**Esterase, putative (PP_1617) in Pseudomonas putida**

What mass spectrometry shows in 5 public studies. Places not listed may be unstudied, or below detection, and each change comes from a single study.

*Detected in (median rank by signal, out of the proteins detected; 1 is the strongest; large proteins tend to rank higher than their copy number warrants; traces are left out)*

* cultured cells	rank 1100 of 1700 (5 studies, 940 to 1200)

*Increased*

* 1 g/L isoprenol vs glucose — Pseudomonas putida KT2440 wild-type cells carrying plasmid pTE518 — 4.5-fold (n=2)
* 2 g/L isoprenol vs glucose — Pseudomonas putida KT2440 wild-type cells carrying plasmid pTE518 — 5.9-fold (n=2)

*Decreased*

* 24 h vs 8 h in deepwell plates — Pseudomonas putida KT2440 engineered strain 2595 — 1.5-fold (n=3)
* 48 h vs 8 h in deepwell plates — Pseudomonas putida KT2440 engineered strain 2595 — 5.4-fold (n=3)